Hordeum vulgare M0UX47, Uncharacterized protein

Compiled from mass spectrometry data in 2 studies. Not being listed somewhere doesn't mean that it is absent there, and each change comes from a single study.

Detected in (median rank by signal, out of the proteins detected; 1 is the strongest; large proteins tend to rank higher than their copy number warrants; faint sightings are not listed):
* root tip	rank 250 of 3900 (1 study)
* root	rank 510 of 1900 (1 study)
* shoot	rank 720 of 1800 (1 study)

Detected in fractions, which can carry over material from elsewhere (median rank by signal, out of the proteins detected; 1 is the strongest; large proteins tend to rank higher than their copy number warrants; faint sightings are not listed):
* root tip, chromosome-depleted fraction	rank 510 of 4200 (1 study)
* root tip, chromosomes	rank 870 of 3400 (1 study)